# P02612 (Myosin regulatory light chain 2, smooth muscle major isoform), Gallus gallus

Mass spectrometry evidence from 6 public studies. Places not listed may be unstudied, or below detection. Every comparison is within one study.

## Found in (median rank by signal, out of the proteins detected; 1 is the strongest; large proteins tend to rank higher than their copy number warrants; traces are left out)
- breast muscle: #160 of 400 (1 study)
- midbrain: #750 of 5800 (1 study)
- bursa of Fabricius (Gallus gallus with Reticuloendotheliosis virus): #1200 of 5600 (1 study)
- DF-1 cells (Gallus gallus with Infectious bursal disease virus): #1900 of 2900 (1 study)

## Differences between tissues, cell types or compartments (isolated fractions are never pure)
- migrasomes (collagen) vs cell body [Gallus gallus embryo cells]: 1.8× higher (n=3)
- migrasomes (trypsin) vs cell body [Gallus gallus embryo cells]: 2.1× higher (n=2)

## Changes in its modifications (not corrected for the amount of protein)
- T19 phosphorylation (P02612): 4 h incubation at 37.8 °C vs diapause [chicken embryos (blastoderm)]: 1.8× lower (n=3)